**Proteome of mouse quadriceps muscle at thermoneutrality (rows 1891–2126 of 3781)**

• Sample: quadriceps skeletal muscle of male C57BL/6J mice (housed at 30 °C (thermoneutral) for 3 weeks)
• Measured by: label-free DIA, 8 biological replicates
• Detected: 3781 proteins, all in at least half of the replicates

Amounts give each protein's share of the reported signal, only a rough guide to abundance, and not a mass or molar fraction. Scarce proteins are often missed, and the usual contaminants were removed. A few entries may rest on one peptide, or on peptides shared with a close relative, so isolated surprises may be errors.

| Gene | Accession | Protein | Share (ppm) | Found in |
| --- | --- | --- | --- | --- |
| Steap4 | Q923B6 | Metalloreductase STEAP4 | 14 | 8/8 |
| Ktn1 | Q61595 | Kinectin | 14 | 8/8 |
| Ap1g1 | P22892 | AP-1 complex subunit gamma-1 | 14 | 8/8 |
| Mbl1 | P39039 | Mannose-binding protein A | 14 | 8/8 |
| Cd34 | Q64314 | Hematopoietic progenitor cell antigen CD34 | 14 | 8/8 |
| Cul1 | Q9WTX6 | Cullin-1 | 14 | 8/8 |
| Pin4 | Q9CWW6 | Peptidyl-prolyl cis-trans isomerase NIMA-interacting 4 | 14 | 8/8 |
| Aip | O08915 | AH receptor-interacting protein | 14 | 8/8 |
| Trnt1 | Q8K1J6 | CCA tRNA nucleotidyltransferase 1, mitochondrial | 14 | 8/8 |
| Opa3 | Q505D7 | Optic atrophy 3 protein homolog | 14 | 8/8 |
| Afm | O89020 | Afamin | 14 | 8/8 |
| Sec13 | Q9D1M0 | Protein SEC13 homolog | 14 | 8/8 |
| Slc43a1 | Q8BSM7 | Large neutral amino acids transporter small subunit 3 | 14 | 6/8 |
| Hspbp1 | Q99P31 | Hsp70-binding protein 1 | 14 | 8/8 |
| Pym1 | Q8CHP5 | Partner of Y14 and mago | 14 | 8/8 |
| Chordc1 | Q9D1P4 | Cysteine and histidine-rich domain-containing protein 1 | 14 | 8/8 |
| Gabarapl2/Gabarap | P60521 | Gamma-aminobutyric acid receptor-associated protein-like 2 | 14 | 8/8 |
| Septin7 | O55131 | Septin-7 | 14 | 8/8 |
| Txndc12 | Q9CQU0 | Thioredoxin domain-containing protein 12 | 14 | 8/8 |
| Arl3 | Q9WUL7 | ADP-ribosylation factor-like protein 3 | 14 | 8/8 |
| Ciapin1 | Q8WTY4 | Anamorsin | 14 | 7/8 |
| Spag9 | Q58A65 | C-Jun-amino-terminal kinase-interacting protein 4 | 14 | 8/8 |
| Dnajb12 | Q9QYI4 | DnaJ homolog subfamily B member 12 | 14 | 8/8 |
| Ube2g2 | P60605 | Ubiquitin-conjugating enzyme E2 G2 | 14 | 8/8 |
| Ap2b1 | Q9DBG3 | AP-2 complex subunit beta | 14 | 8/8 |
| Ostc | Q78XF5 | Oligosaccharyltransferase complex subunit OSTC | 14 | 8/8 |
| Clic1 | Q9Z1Q5 | Chloride intracellular channel protein 1 | 14 | 8/8 |
| Perm1 | Q149B8 | PGC-1 and ERR-induced regulator in muscle protein 1 | 14 | 8/8 |
| Sfxn1 | Q99JR1 | Sideroflexin-1 | 14 | 7/8 |
| Flt1/Mapk1/Mapk3 | P35969 | Vascular endothelial growth factor receptor 1 | 14 | 7/8 |
| Hdlbp | Q8VDJ3 | Vigilin | 14 | 8/8 |
| Ccdc88c | Q6VGS5 | Protein Daple | 14 | 8/8 |
| Ptrh2 | Q8R2Y8 | Peptidyl-tRNA hydrolase 2, mitochondrial | 14 | 8/8 |
| Cpne3 | Q8BT60 | Copine-3 | 14 | 8/8 |
| Mrpl37 | Q921S7 | Large ribosomal subunit protein mL37 | 14 | 8/8 |
| Rrp8 | Q9DB85 | Ribosomal RNA-processing protein 8 | 14 | 8/8 |
| Isg15 | Q64339 | Ubiquitin-like protein ISG15 | 14 | 8/8 |
| Cdipt | Q8VDP6 | CDP-diacylglycerol--inositol 3-phosphatidyltransferase | 14 | 8/8 |
| Pggt1b | Q8BUY9 | Geranylgeranyl transferase type-1 subunit beta | 14 | 8/8 |
| Gnb4/Gnb1/Gnb2 | P29387 | Guanine nucleotide-binding protein subunit beta-4 | 14 | 8/8 |
| Tbca | P48428 | Tubulin-specific chaperone A | 14 | 8/8 |
| Copb2 | O55029 | Coatomer subunit beta' | 14 | 8/8 |
| Glg1 | Q61543 | Golgi apparatus protein 1 | 14 | 8/8 |
| Itih2 | Q61703 | Inter-alpha-trypsin inhibitor heavy chain H2 | 14 | 8/8 |
| Cul3 | Q9JLV5 | Cullin-3 | 14 | 8/8 |
| Ubl5 | Q9EPV8 | Ubiquitin-like protein 5 | 14 | 8/8 |
| Ldhd | Q7TNG8 | Probable D-lactate dehydrogenase, mitochondrial | 14 | 8/8 |
| Thtpa | Q8JZL3 | Thiamine-triphosphatase | 14 | 8/8 |
| Ctsa | P16675 | Lysosomal protective protein | 14 | 7/8 |
| Hnrnpl | Q8R081 | Heterogeneous nuclear ribonucleoprotein L | 14 | 8/8 |
| Sh3bgrl | Q9JJU8 | Adapter Sh3bgrl | 14 | 8/8 |
| Sorbs3 | Q9R1Z8 | Vinexin | 14 | 8/8 |
| Dlg1 | Q811D0 | Disks large homolog 1 | 14 | 8/8 |
| Hnrnpul2 | Q00PI9 | Heterogeneous nuclear ribonucleoprotein U-like protein 2 | 14 | 8/8 |
| mt-Co3 | P00416 | Cytochrome c oxidase subunit 3 | 14 | 8/8 |
| Trappc3 | O55013 | Trafficking protein particle complex subunit 3 | 14 | 8/8 |
| Hnrnpm | Q9D0E1 | Heterogeneous nuclear ribonucleoprotein M | 14 | 8/8 |
| Mob2 | Q8VI63 | MOB kinase activator 2 | 14 | 8/8 |
| Kctd12 | Q6WVG3 | BTB/POZ domain-containing protein KCTD12 | 14 | 8/8 |
| Stt3a | P46978 | Dolichyl-diphosphooligosaccharide--protein glycosyltransferase subunit STT3A | 13 | 8/8 |
| Pef1 | Q8BFY6 | Peflin | 13 | 8/8 |
| Cox20 | Q9D7J4 | Cytochrome c oxidase assembly protein COX20, mitochondrial | 13 | 8/8 |
| Rabggtb | P53612 | Geranylgeranyl transferase type-2 subunit beta | 13 | 8/8 |
| Arcn1 | Q5XJY5 | Coatomer subunit delta | 13 | 8/8 |
| Abcb7 | Q61102 | Iron-sulfur clusters transporter ABCB7, mitochondrial | 13 | 8/8 |
| Mpp1 | P70290 | 55 kDa erythrocyte membrane protein | 13 | 8/8 |
| Clic4 | Q9QYB1 | Chloride intracellular channel protein 4 | 13 | 8/8 |
| Rilp | Q5ND29 | Rab-interacting lysosomal protein | 13 | 8/8 |
| Uros | P51163 | Uroporphyrinogen-III synthase | 13 | 8/8 |
| Smim20 | D3Z7Q2 | Small integral membrane protein 20 | 13 | 8/8 |
| Lamp1 | P11438 | Lysosome-associated membrane glycoprotein 1 | 13 | 8/8 |
| Palm | Q9Z0P4 | Paralemmin-1 | 13 | 6/8 |
| Cbfb | Q08024 | Core-binding factor subunit beta | 13 | 7/8 |
| Sdf2 | Q9DCT5 | Stromal cell-derived factor 2 | 13 | 8/8 |
| Atp6v1g1 | Q9CR51 | V-type proton ATPase subunit G 1 | 13 | 8/8 |
| Dhrs7b | Q99J47 | Dehydrogenase/reductase SDR family member 7B | 13 | 8/8 |
| Ablim2 | Q8BL65 | Actin-binding LIM protein 2 | 13 | 8/8 |
| Vtn | P29788 | Vitronectin | 13 | 8/8 |
| Ociad2 | Q9D8W7 | OCIA domain-containing protein 2 | 13 | 8/8 |
| Rras | P10833 | Ras-related protein R-Ras | 13 | 8/8 |
| Prmt1 | Q9JIF0 | Protein arginine N-methyltransferase 1 | 13 | 8/8 |
| Hdhd5 | Q91WM2 | Haloacid dehalogenase-like hydrolase domain-containing 5 | 13 | 8/8 |
| Bcap29 | Q61334 | B-cell receptor-associated protein 29 | 13 | 8/8 |
| Erp29 | P57759 | Endoplasmic reticulum resident protein 29 | 13 | 8/8 |
| Dcaf6 | Q9DC22 | DDB1- and CUL4-associated factor 6 | 13 | 8/8 |
| Coasy | Q9DBL7 | Bifunctional coenzyme A synthase | 13 | 8/8 |
| Rfk | Q8CFV9 | Riboflavin kinase | 13 | 8/8 |
| Atpaf1 | Q811I0 | ATP synthase mitochondrial F1 complex assembly factor 1 | 13 | 8/8 |
| Twf2 | Q9Z0P5 | Twinfilin-2 | 13 | 8/8 |
| Xpnpep1 | Q6P1B1 | Xaa-Pro aminopeptidase 1 | 13 | 8/8 |
| Gng12 | Q9DAS9 | Guanine nucleotide-binding protein G(I)/G(S)/G(O) subunit gamma-12 | 13 | 8/8 |
| Nudt16 | Q6P3D0 | U8 snoRNA-decapping enzyme | 13 | 8/8 |
| Armc1 | Q9D7A8 | Armadillo repeat-containing protein 1 | 13 | 8/8 |
| Mtfr1l | Q9CWE0 | Mitochondrial fission regulator 1-like | 13 | 8/8 |
| Ddx5 | Q61656 | Probable ATP-dependent RNA helicase DDX5 | 13 | 8/8 |
| Nmnat3 | Q99JR6 | Nicotinamide/nicotinic acid mononucleotide adenylyltransferase 3 | 13 | 8/8 |
| Selenof | Q9ERR7 | Selenoprotein F | 13 | 8/8 |
| Hnrnpf | Q9Z2X1 | Heterogeneous nuclear ribonucleoprotein F | 13 | 8/8 |
| Mrpl39 | Q9JKF7 | Large ribosomal subunit protein mL39 | 13 | 8/8 |
| Mesd | Q9ERE7 | LRP chaperone MESD | 13 | 8/8 |
| Timm10 | P62073 | Mitochondrial import inner membrane translocase subunit Tim10 | 13 | 8/8 |
| Pbdc1 | Q9D0B6 | Protein PBDC1 | 13 | 7/8 |
| Naalad2 | Q9CZR2 | N-acetylated-alpha-linked acidic dipeptidase 2 | 13 | 8/8 |
| Pitrm1 | Q8K411 | Presequence protease, mitochondrial | 13 | 8/8 |
| Ndufaf5 | A2APY7 | Arginine-hydroxylase NDUFAF5, mitochondrial | 13 | 8/8 |
| Bcam | Q9R069 | Basal cell adhesion molecule | 13 | 8/8 |
| Itga6 | Q61739 | Integrin alpha-6 | 13 | 8/8 |
| Tbcel | Q8C5W3 | Tubulin-specific chaperone cofactor E-like protein | 13 | 8/8 |
| Tsr2 | Q8C8T8 | Pre-rRNA-processing protein TSR2 homolog | 13 | 8/8 |
| Akt1s1 | Q9D1F4 | Proline-rich AKT1 substrate 1 | 13 | 8/8 |
| Tomm40 | Q9QYA2 | Mitochondrial import receptor subunit TOM40 homolog | 13 | 8/8 |
| Chmp4b | Q9D8B3 | Charged multivesicular body protein 4b | 13 | 8/8 |
| Marcks | P26645 | Myristoylated alanine-rich C-kinase substrate | 13 | 8/8 |
| Dnajc11 | Q5U458 | DnaJ homolog subfamily C member 11 | 13 | 8/8 |
| Mrpl40 | Q9Z2Q5 | Large ribosomal subunit protein mL40 | 13 | 8/8 |
| Dcakd | Q8BHC4 | Dephospho-CoA kinase domain-containing protein | 13 | 8/8 |
| Nup93 | Q8BJ71 | Nuclear pore complex protein Nup93 | 13 | 8/8 |
| Dcaf8 | Q8N7N5 | DDB1- and CUL4-associated factor 8 | 13 | 8/8 |
| Tatdn1 | Q6P8M1 | Deoxyribonuclease TATDN1 | 13 | 8/8 |
| Vps25 | Q9CQ80 | Vacuolar protein-sorting-associated protein 25 | 13 | 8/8 |
| Cdc37 | Q61081 | Hsp90 co-chaperone Cdc37 | 13 | 8/8 |
| Tiprl | Q8BH58 | TIP41-like protein | 13 | 8/8 |
| Nfs1 | Q9Z1J3 | Cysteine desulfurase | 13 | 8/8 |
| Vmp1 | Q99KU0 | Vacuole membrane protein 1 | 13 | 7/8 |
| Cnn3 | Q9DAW9 | Calponin-3 | 13 | 8/8 |
| Selenop | P70274 | Selenoprotein P | 13 | 8/8 |
| Ilf2 | Q9CXY6 | Interleukin enhancer-binding factor 2 | 13 | 8/8 |
| Dusp28 | Q8BTR5 | Dual specificity phosphatase 28 | 13 | 8/8 |
| Inppl1 | Q6P549 | Phosphatidylinositol 3,4,5-trisphosphate 5-phosphatase 2 | 13 | 8/8 |
| Gfus | P23591 | GDP-L-fucose synthase | 13 | 8/8 |
| Timm50 | Q9D880 | Mitochondrial import inner membrane translocase subunit TIM50 | 13 | 8/8 |
| Chmp2a | Q9DB34 | Charged multivesicular body protein 2a | 13 | 8/8 |
| Tinagl1 | Q99JR5 | Tubulointerstitial nephritis antigen-like | 13 | 7/8 |
| Hint3 | Q9CPS6 | Adenosine 5'-monophosphoramidase HINT3 | 13 | 8/8 |
| Entpd2 | O55026 | Ectonucleoside triphosphate diphosphohydrolase 2 | 13 | 8/8 |
| Nlrx1 | Q3TL44 | NLR family member X1 | 13 | 8/8 |
| Snx5 | Q9D8U8 | Sorting nexin-5 | 13 | 8/8 |
| Iscu | Q9D7P6 | Iron-sulfur cluster assembly enzyme ISCU | 13 | 7/8 |
| Septin2 | P42208 | Septin-2 | 13 | 8/8 |
| Mettl21c | Q8BLU2 | Protein-lysine methyltransferase METTL21C | 13 | 8/8 |
| Popdc2 | Q9ES82 | Popeye domain-containing protein 2 | 13 | 7/8 |
| Ubr2 | Q6WKZ8 | E3 ubiquitin-protein ligase UBR2 | 13 | 8/8 |
| Pck1 | Q9Z2V4 | Phosphoenolpyruvate carboxykinase, cytosolic [GTP] | 13 | 7/8 |
| Ppme1 | Q8BVQ5 | Protein phosphatase methylesterase 1 | 13 | 8/8 |
| Pkn1 | P70268 | Serine/threonine-protein kinase N1 | 13 | 7/8 |
| Emc6 | Q9CQW0 | ER membrane protein complex subunit 6 | 12 | 8/8 |
| Man2c1 | Q91W89 | Alpha-mannosidase 2C1 | 12 | 6/8 |
| Sync | Q9EPM5 | Syncoilin | 12 | 8/8 |
| Acy3 | Q91XE4 | N-acyl-aromatic-L-amino acid amidohydrolase (carboxylate-forming) | 12 | 8/8 |
| Ambp | Q07456 | Protein AMBP | 12 | 7/8 |
| H2ac21/Hist2h2aa1 | Q64522 | Histone H2A type 2-B | 12 | 8/8 |
| Tubb6/Tubb3 | Q922F4 | Tubulin beta-6 chain | 12 | 8/8 |
| Timm23 | Q9WTQ8 | Mitochondrial import inner membrane translocase subunit Tim23 | 12 | 8/8 |
| Rbmxl1 | Q91VM5 | RNA binding motif protein, X-linked-like-1 | 12 | 8/8 |
| Pgm2l1 | Q8CAA7 | Glucose 1,6-bisphosphate synthase | 12 | 8/8 |
| Eif3d | O70194 | Eukaryotic translation initiation factor 3 subunit D | 12 | 8/8 |
| Lims1 | Q99JW4 | LIM and senescent cell antigen-like-containing domain protein 1 | 12 | 8/8 |
| Tsn | Q62348 | Translin | 12 | 8/8 |
| Ube2v2 | Q9D2M8 | Ubiquitin-conjugating enzyme E2 variant 2 | 12 | 8/8 |
| Mrpl46 | Q9EQI8 | Large ribosomal subunit protein mL46 | 12 | 7/8 |
| Ier3ip1 | Q9CR20 | Immediate early response 3-interacting protein 1 | 12 | 8/8 |
| Tsc22d3 | Q9Z2S7 | TSC22 domain family protein 3 | 12 | 8/8 |
| Ermp1 | Q3UVK0 | Endoplasmic reticulum metallopeptidase 1 | 12 | 8/8 |
| Vcan | Q62059 | Versican core protein | 12 | 7/8 |
| Gamt | O35969 | Guanidinoacetate N-methyltransferase | 12 | 7/8 |
| Rbp4 | Q00724 | Retinol-binding protein 4 | 12 | 8/8 |
| Syngr2 | O55101 | Synaptogyrin-2 | 12 | 5/8 |
| Lhpp | Q9D7I5 | Phospholysine phosphohistidine inorganic pyrophosphate phosphatase | 12 | 8/8 |
| Tpr | F6ZDS4 | Nucleoprotein TPR | 12 | 8/8 |
| Tpp1 | O89023 | Tripeptidyl-peptidase 1 | 12 | 8/8 |
| Smtnl1 | Q99LM3 | Smoothelin-like protein 1 | 12 | 8/8 |
| Plcd1 | Q8R3B1 | 1-phosphatidylinositol 4,5-bisphosphate phosphodiesterase delta-1 | 12 | 8/8 |
| Cd163 | Q2VLH6 | Scavenger receptor cysteine-rich type 1 protein M130 | 12 | 8/8 |
| Ddah1 | Q9CWS0 | N(G),N(G)-dimethylarginine dimethylaminohydrolase 1 | 12 | 8/8 |
| Tpd52 | Q62393 | Tumor protein D52 | 12 | 8/8 |
| Rbm24/Rbm38 | D3Z4I3 | RNA-binding protein 24 | 12 | 8/8 |
| Larp1 | Q6ZQ58 | La-related protein 1 | 12 | 8/8 |
| Preb | Q9WUQ2 | Guanine nucleotide-exchange factor SEC12 | 12 | 8/8 |
| Acad11 | Q80XL6 | Acyl-CoA dehydrogenase family member 11 | 12 | 8/8 |
| Cma1 | P21844 | Chymase | 12 | 8/8 |
| P01723 | P01723 | Ig lambda-1 chain V region | 12 | 7/8 |
| Fkbp5 | Q64378 | Peptidyl-prolyl cis-trans isomerase FKBP5 | 12 | 8/8 |
| Col4a1 | P02463 | Collagen alpha-1(IV) chain | 12 | 8/8 |
| Magoh/Magohb | P61327 | Protein mago nashi homolog | 12 | 8/8 |
| Atp6v0d1 | P51863 | V-type proton ATPase subunit d 1 | 12 | 8/8 |
| Abcb1a | P21447 | ATP-dependent translocase ABCB1 | 12 | 8/8 |
| Eea1 | Q8BL66 | Early endosome antigen 1 | 12 | 8/8 |
| Nefh | P19246 | Neurofilament heavy polypeptide | 12 | 8/8 |
| Ipo9 | Q91YE6 | Importin-9 | 12 | 7/8 |
| Enoph1 | Q8BGB7 | Enolase-phosphatase E1 | 12 | 8/8 |
| Fmo1 | P50285 | Flavin-containing monooxygenase 1 | 12 | 8/8 |
| Gypc | Q78HU7 | Glycophorin-C | 12 | 8/8 |
| Map7d1 | A2AJI0 | MAP7 domain-containing protein 1 | 12 | 8/8 |
| Cpn2 | Q9DBB9 | Carboxypeptidase N subunit 2 | 12 | 7/8 |
| Mfn1 | Q811U4 | Mitofusin-1 | 12 | 8/8 |
| Abcd2 | Q61285 | ATP-binding cassette sub-family D member 2 | 12 | 7/8 |
| Ecsit | Q9QZH6 | Evolutionarily conserved signaling intermediate in Toll pathway, mitochondrial | 12 | 8/8 |
| Abhd5 | Q9DBL9 | 1-acylglycerol-3-phosphate O-acyltransferase ABHD5 | 12 | 6/8 |
| Cul4a | Q3TCH7 | Cullin-4A | 12 | 8/8 |
| Hnrnpul1 | Q8VDM6 | Heterogeneous nuclear ribonucleoprotein U-like protein 1 | 12 | 8/8 |
| Osbpl1a | Q91XL9 | Oxysterol-binding protein-related protein 1 | 12 | 7/8 |
| Vta1 | Q9CR26 | Vacuolar protein sorting-associated protein VTA1 homolog | 12 | 8/8 |
| Gfm2 | Q8R2Q4 | Ribosome-releasing factor 2, mitochondrial | 12 | 8/8 |
| Slc14a2 | Q8R4T9 | Urea transporter 2 | 12 | 5/8 |
| Rab1b | Q9D1G1 | Ras-related protein Rab-1B | 12 | 8/8 |
| Gng5 | Q80SZ7 | Guanine nucleotide-binding protein G(I)/G(S)/G(O) subunit gamma-5 | 12 | 8/8 |
| Limd1 | Q9QXD8 | LIM domain-containing protein 1 | 12 | 7/8 |
| Dap3 | Q9ER88 | Small ribosomal subunit protein mS29 | 12 | 8/8 |
| Mtm1 | Q9Z2C5 | Myotubularin | 12 | 8/8 |
| Ptma | P26350 | Prothymosin alpha | 12 | 8/8 |
| Grn | P28798 | Progranulin | 12 | 8/8 |
| Lpcat3 | Q91V01 | Lysophospholipid acyltransferase 5 | 12 | 7/8 |
| Prkcq | Q02111 | Protein kinase C theta type | 12 | 8/8 |
| Rhog | P84096 | Rho-related GTP-binding protein RhoG | 12 | 8/8 |
| Rala | P63321 | Ras-related protein Ral-A | 12 | 8/8 |
| Sntb2 | Q61235 | Beta-2-syntrophin | 12 | 8/8 |
| Amacr | O09174 | Alpha-methylacyl-CoA racemase | 12 | 8/8 |
| Pecam1 | Q08481 | Platelet endothelial cell adhesion molecule | 12 | 8/8 |
| Erc1 | Q99MI1 | ELKS/Rab6-interacting/CAST family member 1 | 12 | 8/8 |
| Sdhd | Q9CXV1 | Succinate dehydrogenase [ubiquinone] cytochrome b small subunit, mitochondrial | 12 | 8/8 |
| Igbp1 | Q61249 | Immunoglobulin-binding protein 1 | 12 | 8/8 |
| Ano10 | Q8BH79 | Anoctamin-10 | 12 | 8/8 |
| Eif3g | Q9Z1D1 | Eukaryotic translation initiation factor 3 subunit G | 12 | 8/8 |
| Aldh3a2 | P47740 | Aldehyde dehydrogenase family 3 member A2 | 12 | 8/8 |
| Cdc34 | Q8CFI2 | Ubiquitin-conjugating enzyme E2 R1 | 12 | 8/8 |
| Ggct | Q9D7X8 | Gamma-glutamylcyclotransferase | 12 | 8/8 |
| Usp4 | P35123 | Ubiquitin carboxyl-terminal hydrolase 4 | 12 | 8/8 |
| Rnf123 | Q5XPI3 | E3 ubiquitin-protein ligase RNF123 | 12 | 8/8 |
| Cstb | Q62426 | Cystatin-B | 12 | 8/8 |
| Cdh5 | P55284 | Cadherin-5 | 12 | 8/8 |
| Mup3 | P04939 | Major urinary protein 3 | 12 | 7/8 |
| Acsl4 | Q9QUJ7 | Long-chain-fatty-acid--CoA ligase 4 | 12 | 7/8 |
| Zbtb8os | Q505B7 | Protein archease | 12 | 8/8 |
| Commd3 | Q63829 | COMM domain-containing protein 3 | 12 | 8/8 |
| Lancl2 | Q9JJK2 | LanC-like protein 2 | 12 | 8/8 |
| Usp10 | P52479 | Ubiquitin carboxyl-terminal hydrolase 10 | 12 | 8/8 |